== Gluconacetobacter diazotrophicus sufS, Cysteine desulfurase [A9HRY2] ==

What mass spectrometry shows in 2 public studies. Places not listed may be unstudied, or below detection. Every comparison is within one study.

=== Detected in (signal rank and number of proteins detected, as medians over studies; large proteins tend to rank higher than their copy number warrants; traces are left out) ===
* cultured cells	#210 of 690 (1 study)

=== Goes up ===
* Gluconacetobacter diazotrophicus PAL5 cells grown to exponential phase; 2.5 mM CoCl2 vs untreated: 1.6-fold (n=3)

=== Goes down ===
* Gluconacetobacter diazotrophicus PAL5 cell cultures; 3.5 mM zinc chloride (12 h) vs untreated: 1.8-fold (n=3)